Title: Homo sapiens Sentrin-specific protease 3 (SENP3) [Q9H4L4] (entries 1 to 270 of 540)

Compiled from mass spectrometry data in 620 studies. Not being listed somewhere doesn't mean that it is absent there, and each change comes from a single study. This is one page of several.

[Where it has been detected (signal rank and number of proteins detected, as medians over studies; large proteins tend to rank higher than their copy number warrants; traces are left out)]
- AsPC-1 cells  #700 of 4000 (1 study)
- HMC3 cells  #1400 of 8100 (2 studies)
- Flp-In 293 cells  #1400 of 7700 (1 study)
- coronary artery smooth muscle cells  #980 of 3600 (2 studies, 630 to 1300)
- U-87 MG cells  #1700 of 7400 (3 studies, 1100 to 3300)
- iPSC-derived neuronal cells  #1800 of 7600 (1 study)
- telencephalic organoids  #1600 of 5900 (1 study)
- neural progenitor cells  #1800 of 7300 (3 studies, 1700 to 2900)
- NCI-H660 cells  #2100 of 9500 (1 study)
- KM12 cells  #1800 of 6700 (1 study)
- TIG-3 cells  #1800 of 6700 (1 study)
- D283 Med cells  #2100 of 9600 (1 study)
- Ewing sarcoma xenograft tumors (Homo sapiens with Mus musculus)  #1700 of 5600 (1 study)
- OV231 cells  #1900 of 7200 (1 study)
- EA.hy926 cells  #2000 of 7900 (2 studies)
- stem cell-derived cerebral organoids  #1700 of 5600 (1 study)
- HEK293 cells  #1900 of 6900 (35 studies, middle half 1800 to 2900)
- NCI-H929 cells  #2200 of 8500 (1 study)
- neurons  #1800 of 5800 (1 study)
- endothelial colony forming cells  #2200 of 8300 (1 study)
- LNCaP AI cells  #2000 of 6700 (1 study)
- double-positive cells  #1900 of 5800 (1 study)
- A2780 cells  #2200 of 7300 (3 studies, 1900 to 2400)
- iPSC-derived endothelial cells  #2100 of 6700 (1 study)
- neuroblastoma cells  #1000 of 1600 (1 study)
- MDA-MB-435 cells  #1200 of 2000 (1 study)
- T-REx-293 cells  #2200 of 7100 (2 studies, 2000 to 2400)
- A549 cells (Homo sapiens with Simian adenovirus Y25 with Severe acute respiratory syndrome coronavirus 2)  #2100 of 6400 (1 study)
- QH cells  #1600 of 3500 (1 study)
- cerebral organoids  #2200 of 6800 (5 studies, 1900 to 3700)
- HSC-6 cells  #1500 of 3200 (1 study)
- H1975 cells  #1500 of 3000 (1 study)
- pancreatic cancer cells  #2100 of 6300 (3 studies, 1400 to 3100)
- Merkel cell carcinoma xenograft tumor (Homo sapiens with Mus musculus)  #2800 of 11000 (1 study)
- iPSC-derived neural cells  #2500 of 8300 (1 study)
- HT-1080 cells  #2500 of 8200 (3 studies, 2000 to 3800)
- C-28/I2 cells  #1700 of 3800 (1 study)
- iPSC-derived cardiac cells  #2300 of 6800 (1 study)
- HEK293 Flp-In cells  #2600 of 8400 (1 study)
- KM12L4a cells  #2100 of 5600 (1 study)
- induced pluripotent stem cells  #2500 of 7700 (15 studies, middle half 1700 to 2700)
- MEL202 R625G-DEG cells  #2500 of 7900 (1 study)
- MO3.13 cells  #1400 of 2400 (2 studies, 1100 to 1700)
- medulloblastoma tumor  #2600 of 8300 (1 study)
- T-ALL cells  #2500 of 7500 (1 study)
- Flp-In T-REx 293 cells  #2700 of 8300 (1 study)
- DAOY cells  #2300 of 5900 (2 studies, 1800 to 2800)
- EGI-1 cells  #2200 of 5800 (1 study)
- embryonic stem cells  #2500 of 6900 (5 studies, 1400 to 2500)
- HEK293T cells  #2400 of 6300 (28 studies, middle half 2000 to 2800)
- NB1 cells  #2700 of 8300 (2 studies, 2400 to 3100)
- kidney endothelial cells  #2800 of 8500 (1 study)
- PSN1 cells  #2800 of 8900 (1 study)
- N/TERT-1 keratinocytes  #2500 of 6900 (1 study)
- RH36 cells  #2000 of 4300 (1 study)
- OPM-2 cells  #2800 of 8100 (1 study)
- A375 cells  #2400 of 6100 (11 studies, middle half 2100 to 2900)
- LS180 cells  #3200 of 11000 (1 study)
- lung endothelial cells  #2800 of 8500 (1 study)
- HAP1 cells  #2600 of 7100 (11 studies, middle half 2000 to 3100)
- low-grade serous ovarian cancer cells  #1800 of 3400 (1 study)
- PEO1 cells  #2500 of 6300 (1 study)
- NCH82 cells  #1600 of 2600 (1 study)
- LNCaP cells  #2500 of 6400 (4 studies, 2500 to 3100)
- CD4+ T cells  #2800 of 7700 (2 studies, 1200 to 4300)
- MelJuSo cells  #2600 of 6700 (1 study)
- brain endothelial cells  #2900 of 8500 (1 study)
- BLM cells  #2800 of 7700 (1 study)
- RKO cells  #2500 of 5900 (7 studies, 2100 to 3500)
- A549 cells (Homo sapiens with Influenza A virus)  #2900 of 8600 (3 studies, 1800 to 3900)
- SK-N-BE(2) cells (Homo sapiens with Human alphaherpesvirus 3)  #2400 of 5600 (1 study)
- SW620 cells  #2600 of 6800 (3 studies, 2300 to 3200)
- HMy2.C1R cells  #2800 of 7700 (1 study)
- diffuse intrinsic pontine glioma cells  #1600 of 2600 (1 study)
- A549 cells (Homo sapiens with Human adenovirus C serotype 5)  #2400 of 5600 (1 study)
- A673 cells  #2500 of 5900 (2 studies, 1800 to 3100)
- MOLM-13 cells  #2600 of 6600 (2 studies, 1500 to 3800)
- SK-N-BE(2) cells  #2600 of 6600 (2 studies, 2200 to 3000)
- cultured cancer cells  #3000 of 8300 (1 study)
- A375R cells  #2400 of 5600 (1 study)
- iPSC-derived cardiomyocytes  #2600 of 6300 (4 studies, 1600 to 3500)
- SW480 cells  #2700 of 6900 (7 studies, 1900 to 3400)
- QBI-293 cells  #2700 of 7000 (1 study)
- fibroblasts (Homo sapiens with Human betaherpesvirus 5)  #2700 of 6900 (1 study)
- induced hepatocytes  #2500 of 5900 (1 study)
- aortic endothelial cells  #3100 of 8600 (1 study)
- HUVEC  #2900 of 7500 (4 studies, 2200 to 3500)
- SaOS-2 cells  #2400 of 5400 (2 studies, 1400 to 3500)
- 1BR3-hTERT cells  #2800 of 7400 (1 study)
- EBC-1 cells  #2800 of 7100 (1 study)
- RD cells  #2900 of 7700 (2 studies, 2500 to 3300)
- HCCLM3 cells  #2500 of 5800 (1 study)
- medulloblastoma  #2900 of 7700 (2 studies, 2600 to 3300)
- SH-SY5Y cells  #2900 of 7500 (10 studies, middle half 2300 to 3400)
- IGROV1 cells  #2400 of 5200 (1 study)
- NCI-H1975 cells  #3000 of 7900 (1 study)
- cancer cell lines  #2800 of 6900 (2 studies, 2000 to 3600)
- KURAMOCHI cells  #2400 of 5100 (1 study)
- OVCAR-3 cells  #3100 of 8700 (2 studies, 2700 to 3600)
- SNU-C5 cells (Homo sapiens with Escherichia coli)  #3200 of 9100 (1 study)
- SUM159PT cells  #2700 of 6400 (3 studies, 2200 to 2900)
- pluripotent stem cells  #2600 of 5600 (1 study)
- SK-MEL-147 cells  #3000 of 8000 (1 study)
- JeKo-1 cells  #2500 of 5500 (1 study)
- MM.1S cells  #2700 of 6100 (6 studies, 1500 to 3000)
- umbilical vein endothelial cells  #2600 of 5900 (3 studies, 2000 to 2900)
- 143B cells  #2300 of 4500 (1 study)
- 1321N1 cells  #3600 of 11000 (1 study)
- PC-3 cells  #2900 of 7200 (6 studies, 2000 to 3500)
- imBMEP-A cells  #2000 of 3500 (1 study)
- iPSC-derived astrocytes  #2800 of 6800 (4 studies, 2400 to 3300)
- H9 embryonic stem cells  #2300 of 4600 (1 study)
- SNU-C5 cells  #3100 of 8000 (1 study)
- iPSC-derived dopaminergic neurons  #3200 of 8800 (1 study)
- HFFF-TERT fibroblasts (Homo sapiens with Human betaherpesvirus 5)  #2900 of 7000 (2 studies, 2800 to 3000)
- U251 cells  #2800 of 6600 (2 studies, 2300 to 3300)
- Huh7 cells (Homo sapiens with MERS coronavirus)  #2900 of 6900 (1 study)
- HaCaT cells  #3200 of 8400 (3 studies, 3000 to 3300)
- MCF10A cells  #3000 of 7300 (4 studies, 2600 to 3300)
- Panc-1 cells  #2800 of 6600 (5 studies, 2100 to 3600)
- cardiac endothelial cells  #3200 of 8400 (1 study)
- HCT116 cells  #2900 of 6700 (17 studies, middle half 2700 to 3400)
- iPSC-derived neurons  #2900 of 6900 (5 studies, 1400 to 3700)
- trophectoderm-like cells  #3300 of 8600 (1 study)
- MEG-01 cells  #3000 of 7300 (2 studies, 2100 to 3900)
- BE(2)-C cells  #3100 of 7400 (1 study)
- SCC-25 cells  #2000 of 3300 (1 study)
- cardiac organoids  #2600 of 5200 (2 studies, 2500 to 2600)
- OV81.2 cells  #3000 of 7200 (1 study)
- valve interstitial cells  #3100 of 7600 (1 study)
- BT-20 cells  #3200 of 8100 (1 study)
- LS174T cells  #2800 of 6000 (1 study)
- blood outgrowth endothelial cells  #3300 of 8300 (1 study)
- LGG275 astrocytoma cells  #2600 of 5300 (1 study)
- lentoid bodies  #3300 of 8700 (1 study)
- H460 cells  #2900 of 6500 (1 study)
- NALM-6 cells  #3200 of 8100 (1 study)
- CuFi-5 cells  #2200 of 3700 (1 study)
- MIA PaCa-2 cells  #2800 of 6100 (8 studies, middle half 2200 to 3400)
- SK-MEL-28 cells  #3800 of 11000 (1 study)
- SF188 cells  #1900 of 2800 (1 study)
- KM12C cells  #3000 of 6800 (1 study)
- liver endothelial cells  #3400 of 8400 (1 study)
- Huh7 cells  #3200 of 7500 (8 studies, middle half 3000 to 3500)
- A-498 cells  #3200 of 7400 (1 study)
- dermal fibroblasts  #3000 of 6400 (3 studies, 2900 to 5400)
- HSMM-C3 cells  #2400 of 4100 (1 study)
- organotypic epidermis  #3000 of 6700 (1 study)
- brainstem organoids  #2000 of 3000 (1 study)
- HepG2 cells  #3300 of 7700 (13 studies, middle half 3000 to 3900)
- iPSC-derived cardiomyocyte differentiation culture  #2500 of 4400 (1 study)
- T cells  #2600 of 4700 (2 studies, 1700 to 3400)
- 293T cells  #3300 of 7600 (1 study)
- HUVEC-CS cells  #2900 of 5900 (1 study)
- patient-derived tumoroids  #3100 of 6600 (1 study)
- OMM2.3 cells  #2200 of 3300 (1 study)
- skin tumor  #3000 of 6500 (1 study)
- MRC-5 cells  #2600 of 4700 (2 studies, 2200 to 3000)
- A549 cells  #3100 of 6700 (20 studies, middle half 2800 to 3600)
- ARPE-19 cells  #3400 of 8300 (1 study)
- KM12SM cells  #3100 of 6700 (1 study)
- AC16 cells  #3000 of 6500 (2 studies, 2200 to 3900)
- H1299 cells  #2900 of 5900 (2 studies, 2000 to 3800)
- 293T cells (Homo sapiens with Severe acute respiratory syndrome coronavirus 2)  #3300 of 7600 (1 study)
- KYSE-270 cells  #3500 of 8300 (1 study)
- HT-29 cells  #3300 of 7500 (5 studies, 1300 to 4600)
- DKFZ-BT40 cells  #2900 of 5600 (1 study)
- induced neurons  #3100 of 6700 (4 studies, 2000 to 3900)
- fibroblasts  #3300 of 7300 (3 studies, 3000 to 4400)
- prostate cancer cells  #3500 of 8400 (2 studies, 3000 to 4000)
- T2 cells  #2600 of 4700 (1 study)
- SK-MEL-2 cells  #3100 of 6600 (1 study)
- LP-1 cells  #3500 of 8100 (1 study)
- Hs 578T cells  #2900 of 5600 (2 studies, 2700 to 3100)
- A549-ACE2 cells (Homo sapiens with Severe acute respiratory syndrome coronavirus 2)  #2900 of 5700 (3 studies, 1900 to 3000)
- Ramos cells  #2900 of 5500 (4 studies, 2500 to 4200)
- Jurkat cells  #3200 of 6700 (12 studies, middle half 2700 to 3500)
- Huh7 cells (Homo sapiens with Severe acute respiratory syndrome coronavirus 2)  #3400 of 7600 (1 study)
- RCC4 cells  #3100 of 6300 (1 study)
- SU.86.86 cells  #3400 of 7900 (1 study)
- JHOC-5 cells  #3200 of 6900 (2 studies, 3100 to 3300)
- cultured breast cell line  #3200 of 6900 (1 study)
- NCI-H23 cells  #3000 of 6100 (2 studies, 2300 to 3700)
- LPS141 cells  #3200 of 6600 (1 study)
- LM2 cells  #3300 of 7400 (1 study)
- RC-K8 cells  #3400 of 7800 (1 study)
- MCF-7 cells  #3200 of 6900 (15 studies, middle half 2900 to 3500)
- neural stem cells  #3600 of 8400 (2 studies, 3200 to 4000)
- skin fibroblasts  #3200 of 6500 (2 studies, 2600 to 3700)
- A549-ACE2 cells  #2900 of 5700 (3 studies, 1900 to 3200)
- BT-549 cells  #3300 of 7000 (3 studies, 2400 to 3300)
- MRC-5 cells (Homo sapiens with Simian adenovirus Y25 with Severe acute respiratory syndrome coronavirus 2)  #3000 of 5900 (1 study)
- Kasumi-1 cells  #2600 of 4500 (1 study)
- colon cancer cells  #3100 of 6100 (1 study)
- DLD-1 cells  #3200 of 6600 (5 studies, 1600 to 3700)
- vertebra bone marrow  #2900 of 5400 (1 study)
- CD4+ CAR-T cells  #2800 of 5100 (1 study)
- K562 cells  #3300 of 6900 (16 studies, middle half 2700 to 3800)
- OVSAHO cells  #2800 of 5000 (1 study)
- JJN-3 cells  #3700 of 8400 (1 study)
- A549-ACE2 cells (Homo sapiens with Severe acute respiratory syndrome-related coronavirus)  #3000 of 5700 (1 study)
- ovarian clear cell carcinoma cells  #3100 of 6100 (1 study)
- HEK293T cells (Homo sapiens with Severe acute respiratory syndrome coronavirus 2)  #2900 of 5200 (1 study)
- WaGa cells (Homo sapiens with Merkel cell polyomavirus)  #2600 of 4200 (1 study)
- SCC13 cells  #2600 of 4400 (1 study)
- A431 cells  #3600 of 8000 (2 studies, 2900 to 4200)
- MOLT-4 cells  #3000 of 5600 (2 studies, 2600 to 3400)
- A1847 cells  #2700 of 4400 (1 study)
- A549 cells (Homo sapiens with Severe acute respiratory syndrome coronavirus 2)  #3100 of 6000 (2 studies, 2900 to 3300)
- SK-N-BE(2)-C cells  #2800 of 4700 (1 study)
- head and neck squamous cell carcinoma tumor  #3900 of 9200 (1 study)
- Huh7 cells (Homo sapiens with SARS coronavirus)  #3300 of 6500 (1 study)
- OCI-AML2 cells  #2700 of 4400 (1 study)
- keratinocytes  #2500 of 3800 (1 study)
- MDA-MB-231 cells  #3100 of 5900 (17 studies, middle half 2400 to 3400)
- HPAF-II cells  #2900 of 4900 (1 study)
- ES-2 cells  #2800 of 4800 (1 study)
- BT-474 cells  #3600 of 8000 (2 studies, 3600 to 3700)
- AMO-1 cells  #3000 of 5300 (1 study)
- cortical organoids  #2900 of 4900 (3 studies, 2000 to 3000)
- T24 cells  #3600 of 7700 (2 studies, 3100 to 4100)
- AML cells  #3200 of 6000 (3 studies, 2800 to 4400)
- NCI-H2030 cells  #3100 of 5600 (2 studies, 3000 to 3100)
- MDA-MB-468 cells  #3800 of 8800 (2 studies, 3800 to 3900)
- 22Rv1 cells  #3200 of 6000 (5 studies, 3000 to 4600)
- iPSC-derived retinal pigment epithelium  #3600 of 7600 (1 study)
- liver sinusoidal endothelial cells  #3400 of 6800 (1 study)
- MUTZ-3 cells  #2700 of 4200 (1 study)
- OE33 cells  #2800 of 4600 (2 studies, 1900 to 3700)
- N/TERT keratinocytes  #2800 of 4700 (1 study)
- urothelial tumor cells  #2500 of 3700 (1 study)
- HFF-1 cells  #3500 of 7200 (2 studies, 3100 to 4000)
- dermal microvascular endothelial cells  #3400 of 6700 (2 studies, 3300 to 3600)
- GP2d cells  #3300 of 6200 (1 study)
- hTERT RPE-1 cells  #3700 of 7800 (2 studies, 3100 to 4200)
- embryoid bodies  #3600 of 7200 (1 study)
- SK-HEP-1 cells  #2500 of 3600 (1 study)
- T47D cells  #3400 of 6400 (2 studies, 3100 to 3600)
- blastocyst  #3200 of 5800 (1 study)
- testis  #3200 of 5700 (1 study)
- hepatic stellate cells  #3400 of 6400 (1 study)
- U937 cells  #3200 of 5800 (2 studies, 2500 to 4000)
- BT40 cells  #2900 of 4600 (1 study)
- AC16 cells (Homo sapiens with Severe acute respiratory syndrome coronavirus 2)  #2800 of 4400 (1 study)
- NCI-H1568 cells  #3600 of 7200 (1 study)
- NCI-H292 cells  #3300 of 6000 (1 study)
- renal proximal tubular epithelial cells (Homo sapiens with BK polyomavirus)  #3700 of 7500 (1 study)
- gastric cancer cell lines  #3700 of 7500 (1 study)
- VCaP cells  #3600 of 7100 (1 study)
- LX-2 cells  #3700 of 7300 (2 studies, 3200 to 4200)
- pancreatic stellate cells  #2800 of 4200 (1 study)
- OKF6/TERT1 cells  #2800 of 4100 (1 study)
- CD8+ CAR-T cells  #3500 of 6400 (1 study)
- HL-60 cells  #3200 of 5400 (3 studies, 1100 to 3600)
- proximal tubular epithelial cells  #3500 of 6400 (1 study)
- pluripotent stem cell-derived neurons  #2800 of 4100 (1 study)
- HPNE cells  #3100 of 4900 (1 study)
- HFF-1 cells (Homo sapiens with Human betaherpesvirus 5)  #3100 of 5100 (1 study)
- DU145 cells  #3400 of 6200 (2 studies, 3300 to 3500)
- IMR-90 cells  #4000 of 8500 (1 study)
- HaCaT cells (Homo sapiens with Human alphaherpesvirus 1)  #3300 of 5800 (1 study)
- BJ-5ta cells  #3500 of 6400 (1 study)
- TEX cells  #3600 of 6800 (1 study)
- luminal progenitor cells  #3400 of 5800 (1 study)
- Hep3B2.1-7 cells  #3600 of 6600 (1 study)
- mobilized peripheral blood CD34+ cells  #4000 of 8300 (1 study)
- limbal epithelial stem cells  #2800 of 4100 (1 study)
- Ishikawa cells  #3600 of 6800 (1 study)
- brain microvascular endothelial cells  #3600 of 6500 (2 studies)
- renal proximal tubular epithelial cells  #3800 of 7500 (1 study)